== Rattus norvegicus Probable RNA-binding protein EIF1AD (Eif1ad) ==

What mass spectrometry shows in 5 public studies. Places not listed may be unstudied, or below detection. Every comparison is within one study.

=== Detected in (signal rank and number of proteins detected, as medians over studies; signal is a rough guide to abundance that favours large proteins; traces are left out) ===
- INS-1 832/13 cells — rank 1700 of 3200 (1 study)
- INS-1 cells — rank 2300 of 5000 (1 study)
- heart primordium — rank 3600 of 7200 (1 study)
- PC12 cells — rank 2700 of 3900 (1 study)
- primitive heart tube — rank 4100 of 7100 (1 study)

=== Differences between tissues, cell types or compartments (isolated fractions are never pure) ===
- Rattus norvegicus INS-1E cells; cytoplasm vs total lysate: 2.9-fold higher (n=3)